== Metabolites in amniotic fluid of vehicle-treated pregnant rats (positive-mode LC-MS) ==

Pregnant rats ate a corn-oil wafer daily for five days as the vehicle controls in a study of the plasticizer DEHP, an endocrine-disrupting phthalate. Amniotic fluid was then drawn by syringe from the gestational sacs of the dissected uterine horns. Small molecules were measured by reversed-phase LC-MS in positive ion mode.

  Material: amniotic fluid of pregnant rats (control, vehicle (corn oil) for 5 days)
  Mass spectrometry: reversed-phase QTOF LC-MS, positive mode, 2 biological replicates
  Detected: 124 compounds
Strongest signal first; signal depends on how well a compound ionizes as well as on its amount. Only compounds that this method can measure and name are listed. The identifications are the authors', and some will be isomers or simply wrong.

1. Isoleucine
2. 3-Methylxanthine
3. Pantothenic acid
4. Tyrosine
5. Tryptophan
6. Methionine
7. Pyridoxal
8. Valine
9. 1-Methylxanthine
10. LPC 16:0
11. Kynurenine
12. Isobutyrylcarnitine (tentative)
13. Phenylalanine
14. Spermidine
15. Proline
16. Nicotinamide
17. Lysine
18. N-Acetylserine
19. Cholesterol
20. Pyroglutamic acid
21. Carnitine
22. 5'-Methylthioadenosine
23. PC 16:0_18:0
24. 2-Hydroxyquinoline
25. Hypoxanthine
26. Spermine
27. Adenosine
28. Oleic acid
29. 4-Acetamidobutanoic acid
30. MG 18:1
31. Homogentisic acid
32. trans-4-Hydroxyproline
33. Isovalerylcarnitine (tentative)
34. Deoxyuridine
35. Guanine
36. Alpha-linolenic acid
37. Deoxycytidine
38. Biotin
39. Thymidine
40. Citric acid
41. LPE 18:0
42. Arginine
43. Uridine
44. Threonine
45. Histamine
46. Protoporphyrin IX
47. 5-Hydroxytryptophan
48. 3-Methoxytyrosine
49. Cytidine
50. N-Acetylglucosamine
51. Sphingosine
52. Hydroxylysine
53. CAR 3:0 (tentative)
54. Kynurenic acid
55. Elaidic acid
56. Ornithine
57. 3-Aminoisobutyric acid
58. N-Acetylleucine
59. N-alpha-Acetyllysine
60. N-Acetylphenylalanine
61. AMP
62. Asparagine
63. Glycerophosphocholine
64. MG 14:0
65. Indole-3-acetic acid
66. 3-(4-Hydroxyphenyl)lactic acid
67. 5-Aminolevulinic acid
68. Inosine
69. Glutamine
70. alpha-Tocopherol
71. Glucosamine
72. delta-Valerolactone
73. Glutarylcarnitine (tentative)
74. Desmosterol
75. Mevalonic acid
76. Creatinine
77. Sphinganine
78. Adipic acid
79. Phosphoethanolamine
80. S-Adenosylhomocysteine
81. Suberic acid
82. Hexanoylcarnitine (tentative)
83. CAR 16:0
84. N-Acetylmethionine
85. CAR 18:1 (tentative)
86. 4-Quinolinecarboxylic acid
87. 2-Hydroxybutyric acid
88. Nicotinic acid
89. Pimelic acid
90. Xanthurenic acid
91. CAR 18:0 (tentative)
92. Ethylmalonic acid
93. Histidine
94. Glutaric acid
95. Cystathionine
96. Choline
97. dUMP
98. Cysteic acid
99. 3-Hydroxybenzaldehyde
100. Citrulline
101. N-Methylglutamic acid
102. Phosphocholine
103. CAR 16:1 (tentative)
104. Homoserine
105. N-Acetylneuraminic acid
106. Leukotriene B4
107. CAR 14:0 (tentative)
108. CAR 18:2 (tentative)
109. Allantoin
110. Malic acid
111. Putrescine
112. Octanoylcarnitine (tentative)
113. UMP
114. Norepinephrine
115. N-Acetylaspartic acid
116. LPC 20:0
117. Glutamic acid
118. Homocysteine
119. NAD+
120. Tryptophanamide
121. Balenine
122. Cystine
123. N-Acetyltryptophan
124. CDP-choline

Free amino acids such as isoleucine, tyrosine, tryptophan, methionine and valine dominate the top, alongside the B vitamins pantothenic acid and pyridoxal. The methylxanthines 3-methylxanthine and 1-methylxanthine probably come from the maternal diet. Signal intensity depends on how well each compound ionizes, so rank order is only a rough guide to concentration, and entries marked tentative are uncertain identifications.